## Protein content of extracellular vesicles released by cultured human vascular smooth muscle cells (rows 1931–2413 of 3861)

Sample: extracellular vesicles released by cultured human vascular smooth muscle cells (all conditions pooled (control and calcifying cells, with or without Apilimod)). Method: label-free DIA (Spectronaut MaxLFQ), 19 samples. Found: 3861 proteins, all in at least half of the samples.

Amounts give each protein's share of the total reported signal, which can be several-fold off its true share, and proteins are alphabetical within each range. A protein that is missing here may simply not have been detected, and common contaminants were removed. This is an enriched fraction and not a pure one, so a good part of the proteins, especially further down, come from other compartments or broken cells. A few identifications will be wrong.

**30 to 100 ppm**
AACS (Acetoacetyl-CoA synthetase); AAMDC (Mth938 domain-containing protein); ABCA1 (Phospholipid-transporting ATPase ABCA1); ABCF2 (ATP-binding cassette sub-family F member 2); ACSF2 (Medium-chain acyl-CoA ligase ACSF2, mitochondrial); ACTR10 (Actin-related protein 10); ADAMTS4 (A disintegrin and metalloproteinase with thrombospondin motifs 4); ADO (2-aminoethanethiol dioxygenase); AGK (Acylglycerol kinase, mitochondrial); AIDA (Axin interactor, dorsalization-associated protein); ALDH1B1 (Aldehyde dehydrogenase X, mitochondrial); ALDH4A1 (Delta-1-pyrroline-5-carboxylate dehydrogenase, mitochondrial).
ALG5 (Dolichyl-phosphate beta-glucosyltransferase); ANK3 (Ankyrin-3); ANO10 (Anoctamin-10); AP1S2 (AP-1 complex subunit sigma-2); APOBEC3C (DNA dC->dU-editing enzyme APOBEC-3C); ARHGEF7 (Rho guanine nucleotide exchange factor 7); ARMT1 (Damage-control phosphatase ARMT1); ARPC1A (Actin-related protein 2/3 complex subunit 1A); ARRDC3 (Arrestin domain-containing protein 3); ASAP1 (Arf-GAP with SH3 domain, ANK repeat and PH domain-containing protein 1); ASCC3 (Activating signal cointegrator 1 complex subunit 3); ASL (Argininosuccinate lyase).
ATAD3B (ATPase family AAA domain-containing protein 3B); ATL1 (Atlastin-1); ATP11C (Phospholipid-transporting ATPase IG); ATP13A1 (Endoplasmic reticulum transmembrane helix translocase); ATP5PF (ATP synthase peripheral stalk subunit F6, mitochondrial); ATP6V1D (V-type proton ATPase subunit D); ATP6V1F (V-type proton ATPase subunit F); ATP9A (Probable phospholipid-transporting ATPase IIA); ATXN10 (Ataxin-10); BABAM2 (BRISC and BRCA1-A complex member 2); BCAT2 (Branched-chain-amino-acid aminotransferase, mitochondrial); BCLAF1 (Bcl-2-associated transcription factor 1).
BLMH (Bleomycin hydrolase); BMPR1A (Bone morphogenetic protein receptor type-1A); BNIP1 (Vesicle transport protein SEC20); BNIP3 (BCL2/adenovirus E1B 19 kDa protein-interacting protein 3); BRK1 (Protein BRICK1); BTN3A3 (Butyrophilin subfamily 3 member A3); BZW2 (eIF5-mimic protein 1); C1GALT1C1 (C1GALT1-specific chaperone 1); C1orf198 (Uncharacterized protein C1orf198); C1S (Complement C1s subcomponent); C2CD5 (C2 domain-containing protein 5); CAPG (Macrophage-capping protein).
CARM1 (Histone-arginine methyltransferase CARM1); CAT (Catalase); CBFB (Core-binding factor subunit beta); CBX3 (Chromobox protein homolog 3); CBX5 (Chromobox protein homolog 5); CCAR1 (Cell division cycle and apoptosis regulator protein 1); CCDC80 (Coiled-coil domain-containing protein 80); CCDC93 (Coiled-coil domain-containing protein 93); CDK4 (Cyclin-dependent kinase 4); CDV3 (Protein CDV3 homolog); CFHR1 (Complement factor H-related protein 1); CHM (Rab proteins geranylgeranyltransferase component A 1).
CIAO1 (Probable cytosolic iron-sulfur protein assembly protein CIAO1); CIAPIN1 (Anamorsin); CISD1 (CDGSH iron-sulfur domain-containing protein 1); CISD2 (CDGSH iron-sulfur domain-containing protein 2); CLINT1 (Clathrin interactor 1); CNBP (CCHC-type zinc finger nucleic acid binding protein); CNOT1 (CCR4-NOT transcription complex subunit 1); CNRIP1 (CB1 cannabinoid receptor-interacting protein 1); COL5A1 (Collagen alpha-1(V) chain); COMMD4 (COMM domain-containing protein 4); COPG2 (Coatomer subunit gamma-2); COPS7A (COP9 signalosome complex subunit 7a).
CPNE2 (Copine-2); CPNE8 (Copine-8); CPOX (Oxygen-dependent coproporphyrinogen-III oxidase, mitochondrial); CPT1A (Carnitine O-palmitoyltransferase 1, liver isoform); CRAT (Carnitine O-acetyltransferase); CRK (Adapter molecule crk); CSNK2A2 (Casein kinase II subunit alpha'); CSRP2 (Cysteine and glycine-rich protein 2); CST3 (Cystatin-C); CUL1 (Cullin-1); CUL2 (Cullin-2); CUL3 (Cullin-3).
CUL5 (Cullin-5); CYB5A (Cytochrome b5); CYB5R1 (NADH-cytochrome b5 reductase 1); DAB2 (Disabled homolog 2); DBI (Acyl-CoA-binding protein); DCK (Deoxycytidine kinase); DCTN4 (Dynactin subunit 4); DCXR (L-xylulose reductase); DDX3Y (ATP-dependent RNA helicase DDX3Y); DDX46 (Probable ATP-dependent RNA helicase DDX46); DDX60 (Probable ATP-dependent RNA helicase DDX60); DENND10 (DENN domain-containing protein 10).
DERA (Deoxyribose-phosphate aldolase); DGKA (Diacylglycerol kinase alpha); DHFR (Dihydrofolate reductase); DHX16 (Pre-mRNA-splicing factor ATP-dependent RNA helicase DHX16); DIP2B (Disco-interacting protein 2 homolog B); DLGAP4 (Disks large-associated protein 4); DMD (Dystrophin); DNAJB6 (DnaJ homolog subfamily B member 6); DNPEP (Aspartyl aminopeptidase); DOCK11 (Dedicator of cytokinesis protein 11); DTNA (Dystrobrevin alpha); DTX3L (E3 ubiquitin-protein ligase DTX3L).
DUSP3 (Dual specificity protein phosphatase 3); DUT (Deoxyuridine 5'-triphosphate nucleotidohydrolase, mitochondrial); DYNLT3 (Dynein light chain Tctex-type 3); DYSF (Dysferlin); ECH1 (Delta(3,5)-Delta(2,4)-dienoyl-CoA isomerase, mitochondrial); ECHDC1 (Ethylmalonyl-CoA decarboxylase); ECM1 (Extracellular matrix protein 1); EFEMP1 (EGF-containing fibulin-like extracellular matrix protein 1); EFEMP2 (EGF-containing fibulin-like extracellular matrix protein 2); EFL1 (Elongation factor-like GTPase 1); EIF2A (Eukaryotic translation initiation factor 2A); EIF2B1 (Translation initiation factor eIF2B subunit alpha).
EIF4B (Eukaryotic translation initiation factor 4B); ELP1 (Elongator complex protein 1); EMB (Embigin); EMC3 (ER membrane protein complex subunit 3); EMC8 (ER membrane protein complex subunit 8); ENOPH1 (Enolase-phosphatase E1); EPG5 (Ectopic P granules protein 5 homolog); ERBIN (Erbin); ETHE1 (Persulfide dioxygenase ETHE1, mitochondrial); EXOC5 (Exocyst complex component 5); EXOC7 (Exocyst complex component 7); EXOC8 (Exocyst complex component 8).
FAF2 (FAS-associated factor 2); FAM50A (Protein FAM50A); FAM98A (Protein FAM98A); FBN1 (Fibrillin-1); FCN3 (Ficolin-3); FERMT1 (Fermitin family homolog 1); FMR1 (Fragile X messenger ribonucleoprotein 1); FUBP3 (Far upstream element-binding protein 3); GAA (Lysosomal alpha-glucosidase); GCLM (Glutamate--cysteine ligase regulatory subunit); GFM1 (Elongation factor G, mitochondrial); GFPT2 (Glutamine--fructose-6-phosphate aminotransferase [isomerizing] 2).
GGH (Gamma-glutamyl hydrolase); GIT2 (ARF GTPase-activating protein GIT2); GLS (Glutaminase kidney isoform, mitochondrial); GLT8D1 (Glycosyltransferase 8 domain-containing protein 1); GM2A (Ganglioside GM2 activator); GMDS (GDP-mannose 4,6 dehydratase); GNE (Bifunctional UDP-N-acetylglucosamine 2-epimerase/N-acetylmannosamine kinase); GOLPH3 (Golgi phosphoprotein 3); GORASP2 (Golgi reassembly-stacking protein 2); GPX4 (Phospholipid hydroperoxide glutathione peroxidase GPX4); GRPEL1 (GrpE protein homolog 1, mitochondrial); GRSF1 (G-rich sequence factor 1).
GSK3A (Glycogen synthase kinase-3 alpha); GSTM2 (Glutathione S-transferase Mu 2); GUSB (Beta-glucuronidase); H2AC21 (Histone H2A type 2-B); HAGH (Hydroxyacylglutathione hydrolase, mitochondrial); HBS1L (HBS1-like protein); HECTD3 (E3 ubiquitin-protein ligase HECTD3); HELZ2 (3'-5' exoribonuclease HELZ2); HMGB2 (High mobility group protein B2); HOOK3 (Protein Hook homolog 3); HRH1 (Histamine H1 receptor); HS2ST1 (Heparan sulfate 2-O-sulfotransferase 1).
HSPA13 (Heat shock 70 kDa protein 13); HSPA4L (Heat shock 70 kDa protein 4L); HSPB8 (Heat shock protein beta-8); HYCC1 (Hyccin); IFIT5 (Interferon-induced protein with tetratricopeptide repeats 5); IGF2BP1 (Insulin-like growth factor 2 mRNA-binding protein 1); IGF2BP3 (Insulin-like growth factor 2 mRNA-binding protein 3); IKBKB (Inhibitor of nuclear factor kappa-B kinase subunit beta); IL1RAP (Interleukin-1 receptor accessory protein); ILF3 (Interleukin enhancer-binding factor 3); IMPA1 (Inositol monophosphatase 1); INF2 (Inverted formin-2).
IRGQ (Immunity-related GTPase family Q protein); JPT2 (Jupiter microtubule associated homolog 2); JUP (Junction plakoglobin); KANK2 (KN motif and ankyrin repeat domain-containing protein 2); KIAA0319L (Dyslexia-associated protein KIAA0319-like protein); KIF11 (Kinesin-like protein KIF11); KLC1 (Kinesin light chain 1); KPNA1 (Importin subunit alpha-5); KYAT3 (Kynurenine--oxoglutarate transaminase 3); LACTB (Serine beta-lactamase-like protein LACTB, mitochondrial); LAMTOR5 (Ragulator complex protein LAMTOR5); LANCL1 (Glutathione S-transferase LANCL1).
LARP1 (La-related protein 1); LBR (Delta(14)-sterol reductase LBR); LGALS8 (Galectin-8); LHFPL6 (LHFPL tetraspan subfamily member 6 protein); LIMA1 (LIM domain and actin-binding protein 1); LMBRD1 (Lysosomal cobalamin transport escort protein LMBD1); LMNB2 (Lamin-B2); LONP1 (Lon protease homolog, mitochondrial); LPCAT2 (Lysophosphatidylcholine acyltransferase 2); LPCAT3 (Lysophospholipid acyltransferase 5); LRG1 (Leucine-rich alpha-2-glycoprotein); LRRC40 (Leucine-rich repeat-containing protein 40).
LRRC8C (Volume-regulated anion channel subunit LRRC8C); LSM12 (Protein LSM12); LSM4 (U6 snRNA-associated Sm-like protein LSm4); LSM6 (U6 snRNA-associated Sm-like protein LSm6); LTBR (Tumor necrosis factor receptor superfamily member 3); LYPLA2 (Acyl-protein thioesterase 2); MAN1B1 (Endoplasmic reticulum mannosyl-oligosaccharide 1,2-alpha-mannosidase); MAN2A1 (Alpha-mannosidase 2); MAP1A (Microtubule-associated protein 1A); MAVS (Mitochondrial antiviral-signaling protein); MBLAC2 (Acyl-coenzyme A thioesterase MBLAC2); MCM4 (DNA replication licensing factor MCM4).
MCU (Calcium uniporter protein, mitochondrial); ME2 (NAD-dependent malic enzyme, mitochondrial); MEMO1 (Protein MEMO1); MFAP3 (Microfibril-associated glycoprotein 3); MFSD1 (Lysosomal dipeptide transporter MFSD1); MGST3 (Glutathione S-transferase 3, mitochondrial); MICAL1 ([F-actin]-monooxygenase MICAL1); MIEN1 (Migration and invasion enhancer 1); MMP2 (72 kDa type IV collagenase); MMS19 (MMS19 nucleotide excision repair protein homolog); MOB1A (MOB kinase activator 1A); MOB2 (MOB kinase activator 2).
MOGS (Mannosyl-oligosaccharide glucosidase); MPDU1 (Mannose-P-dolichol utilization defect 1 protein); MRPL11 (Large ribosomal subunit protein uL11m); MRPL12 (Large ribosomal subunit protein bL12m); MTCH1 (Mitochondrial carrier homolog 1); MTCH2 (Mitochondrial carrier homolog 2); MTHFD2 (Bifunctional methylenetetrahydrofolate dehydrogenase/cyclohydrolase, mitochondrial); MTOR (Serine/threonine-protein kinase mTOR); MVB12A (Multivesicular body subunit 12A); MVK (Mevalonate kinase); MX2 (Interferon-induced GTP-binding protein Mx2); MYLK (Myosin light chain kinase, smooth muscle).
MYO18A (Unconventional myosin-XVIIIa); NAA50 (N-alpha-acetyltransferase 50); NBR1 (Next to BRCA1 gene 1 protein); NCBP1 (Nuclear cap-binding protein subunit 1); NCS1 (Neuronal calcium sensor 1); NDFIP2 (NEDD4 family-interacting protein 2); NDUFA10 (NADH dehydrogenase [ubiquinone] 1 alpha subcomplex subunit 10, mitochondrial); NDUFA4 (Cytochrome c oxidase subunit NDUFA4); NDUFB10 (NADH dehydrogenase [ubiquinone] 1 beta subcomplex subunit 10); NDUFB4 (NADH dehydrogenase [ubiquinone] 1 beta subcomplex subunit 4); NDUFS1 (NADH-ubiquinone oxidoreductase 75 kDa subunit, mitochondrial); NEDD4L (E3 ubiquitin-protein ligase NEDD4-like).
NEK7 (Serine/threonine-protein kinase Nek7); NEK9 (Serine/threonine-protein kinase Nek9); NES (Nestin); NEU1 (Sialidase-1); NEXN (Nexilin); NGFR (Tumor necrosis factor receptor superfamily member 16); NMT1 (Glycylpeptide N-tetradecanoyltransferase 1); NOP10 (H/ACA ribonucleoprotein complex subunit 3); NRBP1 (Nuclear receptor-binding protein); NRDC (Nardilysin); NTMT1 (N-terminal Xaa-Pro-Lys N-methyltransferase 1); NUCB2 (Nucleobindin-2).
NUP93 (Nuclear pore complex protein Nup93); OASL (2'-5'-oligoadenylate synthase-like protein); OCRL (Inositol polyphosphate 5-phosphatase OCRL); OGA (Protein O-GlcNAcase); OSBPL11 (Oxysterol-binding protein-related protein 11); OSGEP (tRNA N6-adenosine threonylcarbamoyltransferase); OTULIN (Ubiquitin thioesterase otulin); P2RX7 (P2X purinoceptor 7); P3H3 (Prolyl 3-hydroxylase 3); PABPN1 (Polyadenylate-binding protein 2); PACS1 (Phosphofurin acidic cluster sorting protein 1); PANK4 (4'-phosphopantetheine phosphatase).
PAPSS1 (Bifunctional 3'-phosphoadenosine 5'-phosphosulfate synthase 1); PARP9 (Protein mono-ADP-ribosyltransferase PARP9); PCDHGA11 (Protocadherin gamma-A11); PCDHGC3 (Protocadherin gamma-C3); PCMT1 (Protein-L-isoaspartate(D-aspartate) O-methyltransferase); PDCD4 (Programmed cell death protein 4); PDCD5 (Programmed cell death protein 5); PDLIM4 (PDZ and LIM domain protein 4); PDS5B (Sister chromatid cohesion protein PDS5 homolog B); PFAS (Phosphoribosylformylglycinamidine synthase); PGM2 (Phosphopentomutase); PGP (Glycerol-3-phosphate phosphatase).
PIEZO1 (Piezo-type mechanosensitive ion channel component 1); PIGS (GPI-anchor transamidase component PIGS); PIN4 (Peptidyl-prolyl cis-trans isomerase NIMA-interacting 4); PIP4P2 (Type 2 phosphatidylinositol 4,5-bisphosphate 4-phosphatase); PITHD1 (PITH domain-containing protein 1); PLBD2 (Putative phospholipase B-like 2); PLCD1 (1-phosphatidylinositol 4,5-bisphosphate phosphodiesterase delta-1); PLIN3 (Perilipin-3); PLPBP (Pyridoxal phosphate homeostasis protein); PLSCR4 (Phospholipid scramblase 4); PLXNA1 (Plexin-A1); PMVK (Phosphomevalonate kinase).
POGLUT3 (Protein O-glucosyltransferase 3); PON2 (Serum paraoxonase/arylesterase 2); PPM1G (Protein phosphatase 1G); PPP1R12A (Protein phosphatase 1 regulatory subunit 12A); PPP6C (Serine/threonine-protein phosphatase 6 catalytic subunit); PREB (Guanine nucleotide-exchange factor SEC12); PRKRA (Interferon-inducible double-stranded RNA-dependent protein kinase activator A); PRPF40A (Pre-mRNA-processing factor 40 homolog A); PRXL2A (Peroxiredoxin-like 2A); PSD3 (PH and SEC7 domain-containing protein 3); PSMB10 (Proteasome subunit beta type-10); PSMB8 (Proteasome subunit beta type-8).
PSME3 (Proteasome activator complex subunit 3); PSPC1 (Paraspeckle component 1); PTBP3 (Polypyrimidine tract-binding protein 3); PTDSS2 (Phosphatidylserine synthase 2); PTGES (Prostaglandin E synthase); PTGES2 (Prostaglandin E synthase 2); PTPA (Serine/threonine-protein phosphatase 2A activator); PTPN23 (Tyrosine-protein phosphatase non-receptor type 23); PTPRF (Receptor-type tyrosine-protein phosphatase F); PTPRG (Receptor-type tyrosine-protein phosphatase gamma); PTPRK (Receptor-type tyrosine-protein phosphatase kappa); PTRH2 (Peptidyl-tRNA hydrolase 2, mitochondrial).
PTRHD1 (Putative peptidyl-tRNA hydrolase PTRHD1); PUF60 (Poly(U)-binding-splicing factor PUF60); PYGM (Glycogen phosphorylase, muscle form); QKI (KH domain-containing RNA-binding protein QKI); QNG1 (Queuosine 5'-phosphate N-glycosylase/hydrolase); QPCTL (Glutaminyl-peptide cyclotransferase-like protein); RAB29 (Ras-related protein Rab-7L1); RAB3B (Ras-related protein Rab-3B); RAB4B (Ras-related protein Rab-4B); RABGAP1 (Rab GTPase-activating protein 1); RABGGTA (Geranylgeranyl transferase type-2 subunit alpha); RAD50 (DNA repair protein RAD50).
RAF1 (RAF proto-oncogene serine/threonine-protein kinase); RBM12 (RNA-binding protein 12); RBM25 (RNA-binding protein 25); RCN2 (Reticulocalbin-2); RDH14 (Retinol dehydrogenase 14); REEP3 (Receptor expression-enhancing protein 3); RFC5 (Replication factor C subunit 5); RGS19 (Regulator of G-protein signaling 19); RIC8A (Chaperone Ric-8A); RIGI (Antiviral innate immune response receptor RIG-I); RNF11 (RING finger protein 11); RNF13 (E3 ubiquitin-protein ligase RNF13).
RO60 (RNA-binding protein RO60); ROCK1 (Rho-associated protein kinase 1); ROCK2 (Rho-associated protein kinase 2); RPA3 (Replication protein A 14 kDa subunit); RRM2B (Ribonucleoside-diphosphate reductase subunit M2 B); RRS1 (Ribosome biogenesis regulatory protein homolog); RTCA (RNA 3'-terminal phosphate cyclase); RUFY1 (RUN and FYVE domain-containing protein 1); SAE1 (SUMO-activating enzyme subunit 1); SBF1 (Myotubularin-related protein 5); SCCPDH (Saccharopine dehydrogenase-like oxidoreductase); SCD (Stearoyl-CoA desaturase).
SEC14L2 (SEC14-like protein 2); SEC23B (Protein transport protein Sec23B); SEC24A (Protein transport protein Sec24A); SELENBP1 (Methanethiol oxidase); SERPINA3 (Alpha-1-antichymotrypsin); SERPINB1 (Leukocyte elastase inhibitor); SERPINB8 (Serpin B8); SF3A3 (Splicing factor 3A subunit 3); SF3B5 (Splicing factor 3B subunit 5); SGPL1 (Sphingosine-1-phosphate lyase 1); SIRPA (Tyrosine-protein phosphatase non-receptor type substrate 1); SKIC3 (Superkiller complex protein 3).
SLC12A7 (Solute carrier family 12 member 7); SLC15A3 (Solute carrier family 15 member 3); SLC16A2 (Monocarboxylate transporter 8); SLC16A7 (Monocarboxylate transporter 2); SLC25A12 (Electrogenic aspartate/glutamate antiporter SLC25A12, mitochondrial); SLC25A4 (ADP/ATP translocase 1); SLC27A4 (Long-chain fatty acid transport protein 4); SLC35F6 (Solute carrier family 35 member F6); SLC38A7 (Sodium-coupled neutral amino acid transporter 7); SMAD3 (Mothers against decapentaplegic homolog 3); SMARCC2 (SWI/SNF complex subunit SMARCC2); SMC2 (Structural maintenance of chromosomes protein 2).
SNRPA1 (U2 small nuclear ribonucleoprotein A'); SNRPF (Small nuclear ribonucleoprotein F); SNX27 (Sorting nexin-27); SNX8 (Sorting nexin-8); SPART (Spartin); SPNS1 (Protein spinster homolog 1); SPOCK1 (Testican-1); SRGAP2 (SLIT-ROBO Rho GTPase-activating protein 2); SRP19 (Signal recognition particle 19 kDa protein); SRPK2 (SRSF protein kinase 2); SRPRA (Signal recognition particle receptor subunit alpha); SRPX2 (Sushi repeat-containing protein SRPX2).
SRRM2 (Serine/arginine repetitive matrix protein 2); SRSF9 (Serine/arginine-rich splicing factor 9); STAT5B (Signal transducer and activator of transcription 5B); STAU1 (Double-stranded RNA-binding protein Staufen homolog 1); STING1 (Stimulator of interferon genes protein); STK38 (Serine/threonine-protein kinase 38); STK39 (STE20/SPS1-related proline-alanine-rich protein kinase); STX3 (Syntaxin-3); STXBP5 (Syntaxin-binding protein 5); SUMO1 (Small ubiquitin-related modifier 1); SURF4 (Surfeit locus protein 4); SUSD6 (Sushi domain-containing protein 6).
SVIL (Supervillin); SYT11 (Synaptotagmin-11); TACC1 (Transforming acidic coiled-coil-containing protein 1); TBC1D15 (TBC1 domain family member 15); TBC1D24 (TBC1 domain family member 24); TBL2 (Transducin beta-like protein 2); TFAM (Transcription factor A, mitochondrial); THEM6 (Protein THEM6); THOP1 (Thimet oligopeptidase); THRAP3 (Thyroid hormone receptor-associated protein 3); TIPRL (TIP41-like protein); TJP1 (Tight junction protein 1).
TLN2 (Talin-2); TMBIM1 (Protein lifeguard 3); TMED1 (Transmembrane emp24 domain-containing protein 1); TMEM119 (Transmembrane protein 119); TMEM181 (Transmembrane protein 181); TMEM237 (Transmembrane protein 237); TMEM63B (Mechanosensitive cation channel TMEM63B); TMEM87B (Transmembrane protein 87B); TMEM9 (Proton-transporting V-type ATPase complex assembly regulator TMEM9); TMPO (Lamina-associated polypeptide 2, isoforms beta/gamma); TMUB1 (Transmembrane and ubiquitin-like domain-containing protein 1); TMX4 (Thioredoxin-related transmembrane protein 4).
TNFAIP3 (Tumor necrosis factor alpha-induced protein 3); TNFRSF1A (Tumor necrosis factor receptor superfamily member 1A); TNIP1 (TNFAIP3-interacting protein 1); TNKS1BP1 (182 kDa tankyrase-1-binding protein); TNPO3 (Transportin-3); TOMM34 (Mitochondrial import receptor subunit TOM34); TOMM40 (Mitochondrial import receptor subunit TOM40 homolog); TOMM70 (Mitochondrial import receptor subunit TOM70); TOP2A (DNA topoisomerase 2-alpha); TOP2B (DNA topoisomerase 2-beta); TOR1A (Torsin-1A); TOR1AIP2 (Torsin-1A-interacting protein 2).
TP53 (Cellular tumor antigen p53); TPP1 (Tripeptidyl-peptidase 1); TRAPPC2L (Trafficking protein particle complex subunit 2-like protein); TRIP13 (Pachytene checkpoint protein 2 homolog); TRMT112 (Multifunctional methyltransferase subunit TRM112-like protein); TUBA1C (Tubulin alpha-1C chain); TUBB3 (Tubulin beta-3 chain); TUBG1 (Tubulin gamma-1 chain); TXNDC12 (Thioredoxin domain-containing protein 12); UACA (Uveal autoantigen with coiled-coil domains and ankyrin repeats); UAP1L1 (UDP-N-acetylhexosamine pyrophosphorylase-like protein 1); UBA7 (Ubiquitin-like modifier-activating enzyme 7).
UBE2O ((E3-independent) E2 ubiquitin-conjugating enzyme); UBE3C (Ubiquitin-protein ligase E3C); UBL3 (Ubiquitin-like protein 3); UBL5 (Ubiquitin-like protein 5); UBQLN2 (Ubiquilin-2); UNC45A (Protein unc-45 homolog A); UPP1 (Uridine phosphorylase 1); UROD (Uroporphyrinogen decarboxylase); VBP1 (Prefoldin subunit 3); VMA21 (Vacuolar ATPase assembly integral membrane protein VMA21); VPS11 (Vacuolar protein sorting-associated protein 11 homolog); VPS13A (Intermembrane lipid transfer protein VPS13A).
VPS13C (Intermembrane lipid transfer protein VPS13C); VPS16 (Vacuolar protein sorting-associated protein 16 homolog); VPS18 (Vacuolar protein sorting-associated protein 18 homolog); VPS25 (Vacuolar protein-sorting-associated protein 25); VPS45 (Vacuolar protein sorting-associated protein 45); VPS4B (Vacuolar protein sorting-associated protein 4B); WDR11 (WD repeat-containing protein 11); WDR82 (WD repeat-containing protein 82); XRN2 (5'-3' exoribonuclease 2); YIPF4 (Protein YIPF4); YIPF5 (Protein YIPF5); YIPF6 (Protein YIPF6).
ZDHHC5 (Palmitoyltransferase ZDHHC5); ZRANB2 (Zinc finger Ran-binding domain-containing protein 2); ZW10 (Centromere/kinetochore protein zw10 homolog).